MGAL_10B033388, Trifunctional enzyme subunit alpha, mitochondrial, Mytilus galloprovincialis

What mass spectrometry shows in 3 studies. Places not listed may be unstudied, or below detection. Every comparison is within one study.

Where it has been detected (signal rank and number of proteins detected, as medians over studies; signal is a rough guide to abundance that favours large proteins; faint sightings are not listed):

  oocytes: no. 23 of 2700 (1 study)
  gill: no. 90 of 3600 (1 study)
  hemocytes: no. 150 of 1100 (1 study)